**Secretory carrier-associated membrane protein 3 (Scamp3) in Mus musculus (entries 1 to 185 of 371)**

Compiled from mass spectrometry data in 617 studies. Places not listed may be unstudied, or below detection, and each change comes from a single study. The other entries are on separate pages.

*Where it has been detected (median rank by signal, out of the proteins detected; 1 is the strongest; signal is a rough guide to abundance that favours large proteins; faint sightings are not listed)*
* liver-recruited macrophages  #310 of 4600 (1 study)
* lung adenocarcinoma cells  #350 of 5500 (1 study)
* cortical astrocytes  #450 of 6500 (1 study)
* bone marrow inflammatory monocytes  #660 of 6700 (1 study)
* N9 microglia  #700 of 6300 (1 study)
* peritoneal macrophages  #730 of 6800 (1 study)
* fetal liver HSPCs  #580 of 3800 (1 study)
* TtT/GF cells  #420 of 2000 (1 study)
* NSC-34 cells  #790 of 6300 (1 study)
* cancer-associated fibroblasts  #770 of 5500 (1 study)
* cultured microglia  #980 of 7000 (1 study)
* mast cells  #970 of 6600 (1 study)
* BV-2 cells  #940 of 6000 (5 studies, 730 to 1100)
* pancreatic cancer cells  #1000 of 7100 (1 study)
* Hoxb8 progenitor cells  #870 of 4800 (1 study)
* pulmonary artery smooth muscle cells  #610 of 2200 (1 study)
* spinal cord macrophages  #1300 of 8400 (1 study)
* pancreatic cancer organoids  #1000 of 5100 (1 study)
* splenic red pulp macrophages  #1200 of 6400 (1 study)
* pancreatic islets  #1100 of 5900 (5 studies, 850 to 1800)
* J774A.1 cells  #1100 of 5900 (1 study)
* hematopoietic progenitor cells  #1200 of 6600 (1 study)
* peritoneal mast cells  #1000 of 4700 (1 study)
* Hoxb8-derived neutrophils  #980 of 3900 (1 study)
* calvarial osteoblasts  #1100 of 4800 (1 study)
* olfactory bulb  #1100 of 5200 (2 studies, 1100 to 1200)
* bone marrow-derived macrophages (Mus musculus with Mycobacterium avium)  #740 of 2100 (1 study)
* dentate gyrus  #990 of 3800 (2 studies, 540 to 1400)
* hypothalamus  #1300 of 6000 (7 studies, 910 to 1900)
* IMG microglial cells  #1400 of 7700 (2 studies, 1400 to 1500)
* GT1-7 cells  #1000 of 3700 (1 study)
* frontal cortex  #1200 of 5400 (2 studies, 1100 to 1300)
* cortex  #1100 of 4200 (3 studies, 1000 to 2100)
* Neuro-2a cells  #1200 of 5200 (4 studies, 790 to 1500)
* mini-oocytes  #1400 of 6000 (1 study)
* C2C12 cells  #1400 of 6100 (2 studies, 880 to 1800)
* Hepa 1-6 cells  #1400 of 6100 (2 studies, 770 to 2000)
* CT26 cells  #810 of 2100 (1 study)
* BMA3.1A7 cells  #1300 of 5500 (1 study)
* MEF cells  #1300 of 5100 (1 study)
* gonadal white adipocytes  #1600 of 7600 (1 study)
* natural killer cells  #1200 of 4600 (1 study)
* glomerular endothelial cells  #1100 of 4000 (1 study)
* mIMCD-3 cells  #1300 of 5100 (2 studies, 830 to 1800)
* germinal vesicle oocytes  #1100 of 3800 (2 studies, 1100 to 1200)
* alveolar macrophages  #1200 of 4000 (1 study)
* 4-cell embryo  #1100 of 3600 (2 studies, 990 to 1300)
* mixed forebrain culture  #1100 of 3300 (1 study)
* MII oocytes  #1400 of 5200 (3 studies, 1100 to 2000)
* γδT17 cells  #1500 of 6100 (1 study)
* liver endothelial cells  #1200 of 4100 (1 study)
* hepatoma cells  #1800 of 8600 (1 study)
* peritoneal exudate cells  #1300 of 4700 (1 study)
* Hoxb8-derived macrophages  #1400 of 5100 (2 studies, 1200 to 1600)
* macrophages  #1400 of 5500 (2 studies, 680 to 2200)
* late 2-cell embryo  #1400 of 5200 (2 studies, 1200 to 1700)
* leukemia stem cells  #1500 of 6100 (2 studies, 1300 to 1800)
* brainstem  #1400 of 5000 (2 studies, 970 to 1800)
* small intestine epithelium  #1300 of 4200 (2 studies, 1000 to 1600)
* CD8+ T cells  #1600 of 6500 (14 studies, middle half 1300 to 1800)
* epididymal white adipose tissue  #1500 of 5900 (2 studies, 1300 to 1800)
* AML12 cells  #1500 of 5600 (2 studies, 1400 to 1600)
* dorsal root ganglion macrophages  #880 of 1900 (1 study)
* RAW264.7 cells  #1500 of 5300 (3 studies, 840 to 1700)
* RIL-175 cells  #910 of 1900 (1 study)
* lung tumor-derived cells  #910 of 1800 (1 study)
* late 1-cell embryo  #1600 of 5200 (2 studies, 1100 to 2000)
* MH22a cells  #1700 of 6300 (1 study)
* bEnd.3 cells  #1600 of 5300 (2 studies, 1500 to 1700)
* bone marrow-derived dendritic cells (Mus musculus with Murine coronavirus)  #1100 of 2600 (1 study)
* primary myoblasts  #1500 of 5000 (2 studies, 1300 to 1800)
* blastocyst  #1400 of 4300 (4 studies, 1300 to 2600)
* naive CD8+ T cells  #1500 of 4700 (2 studies, 1300 to 1800)
* immortalized macrophages  #1300 of 3400 (2 studies, 760 to 1800)
* B cells  #1500 of 4700 (2 studies, 1300 to 1800)
* nucleus pulposus  #1400 of 4300 (1 study)
* bone marrow-derived macrophages  #1300 of 3500 (12 studies, middle half 980 to 2000)
* embryonic fibroblasts  #1600 of 5000 (23 studies, middle half 1300 to 1900)
* bone marrow-derived dendritic cells  #1200 of 2900 (2 studies, 900 to 1500)
* morula  #1500 of 4300 (2 studies, 1400 to 1500)
* glomerulus  #1600 of 5100 (4 studies, 1400 to 2000)
* AML cells  #1700 of 5600 (1 study)
* 8-cell embryo  #1400 of 3900 (2 studies, 1300 to 1500)
* hepatocytes  #1600 of 5300 (4 studies, 1400 to 1900)
* hippocampus  #1500 of 4400 (39 studies, middle half 1300 to 1800)
* lineage-negative bone marrow cells  #1400 of 4000 (1 study)
* lens  #1300 of 3100 (2 studies, 1100 to 1500)
* osteoclasts  #1300 of 3400 (1 study)
* pericytes  #1600 of 5000 (1 study)
* lymph node fibroblastic reticular cells  #1200 of 2800 (1 study)
* tenocytes  #1800 of 6200 (1 study)
* Pfa1 embryonic fibroblasts  #1000 of 1900 (1 study)
* MutuDC cells  #1900 of 6400 (1 study)
* oocytes and preimplantation embryos  #1200 of 2600 (1 study)
* fibroblasts  #1700 of 4800 (1 study)
* colon epithelium (Mus musculus with Citrobacter rodentium)  #1900 of 6300 (1 study)
* liver sinusoidal endothelial cells  #2000 of 6500 (1 study)
* nucleus accumbens  #1000 of 1900 (3 studies, 1000 to 2200)
* 1-cell embryo  #1100 of 2000 (2 studies)
* C2C12 myotubes  #1500 of 3700 (4 studies, 1400 to 2300)
* primary neurons  #2300 of 9200 (1 study)
* oocytes  #1500 of 3600 (4 studies, 1400 to 2500)
* pluripotent stem cells  #2000 of 7000 (1 study)
* MPC3 cells  #1200 of 2500 (1 study)
* activated T cells  #1200 of 2300 (1 study)
* mesangial cells  #1500 of 3500 (1 study)
* cerebellum  #1800 of 5500 (9 studies, middle half 1500 to 2100)
* cortical neurons  #1900 of 5500 (7 studies, 470 to 5100)
* activated B cells  #2200 of 7800 (2 studies, 2200 to 2300)
* spinal cord  #1500 of 3400 (4 studies, 1000 to 2600)
* kidney tubules  #2000 of 6100 (2 studies, 1900 to 2000)
* 3T3-L1 adipocytes  #1400 of 3000 (1 study)
* spermatogonia  #2000 of 5900 (2 studies, 1600 to 2300)
* sciatic nerve  #2000 of 6400 (5 studies, 1700 to 2900)
* reprogrammed hepatocytes  #1600 of 3800 (1 study)
* immortalized bone marrow-derived macrophages  #1800 of 4800 (4 studies, 670 to 2200)
* NCU10K cells  #1500 of 3600 (1 study)
* Ba/F3 cells  #2000 of 5700 (1 study)
* dorsal root ganglion  #2400 of 8800 (2 studies, 2400 to 2500)
* corpus callosum  #1900 of 5100 (2 studies, 1800 to 1900)
* cytotoxic T cells  #2100 of 6600 (5 studies, 1800 to 2500)
* forebrain  #2300 of 7600 (1 study)
* 2-cell embryo  #1200 of 2200 (1 study)
* calvaria  #1800 of 4600 (1 study)
* cerebral cortex  #1800 of 4800 (14 studies, middle half 1700 to 2400)
* T cells  #2100 of 6100 (3 studies, 1500 to 2400)
* subcutaneous adipose tissue  #2100 of 6200 (2 studies, 1800 to 2400)
* submandibular gland  #1600 of 3900 (1 study)
* activated CD4+ T cells  #1800 of 4600 (2 studies, 1700 to 1900)
* Paneth cells (Mus musculus with Salmonella enterica)  #1800 of 4600 (1 study)
* intestinal crypts  #1600 of 3800 (2 studies, 1100 to 2200)
* Hoxb8-FL cells  #1400 of 2600 (1 study)
* spleen B cells  #2100 of 5900 (2 studies, 1900 to 2200)
* CGR8 cells  #2100 of 6000 (1 study)
* brain  #2000 of 5500 (36 studies, middle half 1600 to 2500)
* lung  #2100 of 6000 (16 studies, middle half 1500 to 2600)
* brain endothelial cells  #1800 of 4300 (5 studies, 1200 to 2200)
* full-grown oocytes  #1500 of 3200 (2 studies, 1400 to 1600)
* liver  #2000 of 5100 (70 studies, middle half 1700 to 2500)
* sublingual gland  #1700 of 3900 (1 study)
* cardiac outflow tract  #2200 of 6200 (1 study)
* neural stem cells  #1700 of 4000 (3 studies, 1600 to 3700)
* cardiac endothelial cells  #1300 of 2100 (1 study)
* visceral adipose tissue  #2200 of 6300 (2 studies, 1800 to 2600)
* NIH-3T3 cells  #2000 of 5300 (6 studies, 1800 to 2200)
* Y1 cells  #1600 of 3400 (1 study)
* bone marrow monocytes  #1800 of 4100 (1 study)
* gonadal adipose tissue  #2200 of 6400 (1 study)
* thoracic aorta  #2500 of 7900 (1 study)
* granulosa cells  #1600 of 3200 (1 study)
* microglia  #2200 of 6000 (7 studies, 740 to 3200)
* metaphase II oocytes  #1100 of 1600 (1 study)
* hippocampal neurons  #2400 of 7300 (2 studies, 1200 to 3500)
* superior mesenteric artery  #1400 of 2400 (1 study)
* spinal cord neural stem cells  #2100 of 5400 (1 study)
* B16-F10 cells  #2400 of 7400 (1 study)
* Paneth cells  #1900 of 4600 (1 study)
* CD4+ T cells  #2400 of 7100 (7 studies, 880 to 2800)
* small cell lung cancer cells  #2200 of 5700 (1 study)
* embryonic stem cells  #2000 of 5000 (23 studies, middle half 1800 to 2200)
* jejunum  #2400 of 6700 (2 studies, 1800 to 3000)
* striatum  #2200 of 5700 (7 studies, 1200 to 2900)
* kidney  #2200 of 5700 (17 studies, middle half 1800 to 2800)
* lung neutrophils  #1900 of 4200 (1 study)
* bone marrow neutrophils  #1900 of 4000 (3 studies, 1600 to 2300)
* adipose tissue  #2400 of 6500 (1 study)
* Pfa1 cells  #1900 of 4100 (1 study)
* marginal zone B cells  #2100 of 4900 (1 study)
* splenic marginal zone B cells  #2100 of 4900 (1 study)
* medial prefrontal cortex  #1500 of 2400 (1 study)
* subcutaneous white adipose tissue  #2300 of 6100 (3 studies, 1900 to 2700)
* alveolar type 2 cells  #1800 of 3700 (1 study)
* LM3 cells  #2300 of 5800 (1 study)
* bone marrow  #2600 of 7600 (2 studies, 2000 to 3200)
* lung tumor  #2100 of 5000 (2 studies, 1600 to 2700)
* skin fibroblasts  #2200 of 5400 (1 study)
* iKras PDAC cells  #2200 of 5100 (1 study)
* spleen T cells  #1800 of 3300 (1 study)
* posterior presomitic mesoderm  #2600 of 7400 (1 study)
* hippocampal CA pyramidal cell layer  #1900 of 3800 (1 study)
* kidney abscess (Mus musculus with Staphylococcus aureus)  #1400 of 2100 (1 study)
* circle of Willis  #2000 of 4000 (1 study)
* heart left ventricle  #2200 of 5000 (3 studies, 2200 to 2500)
* prefrontal cortex  #2400 of 6200 (3 studies, 1500 to 2700)
* brown adipose tissue  #2400 of 6000 (5 studies, 2000 to 2800)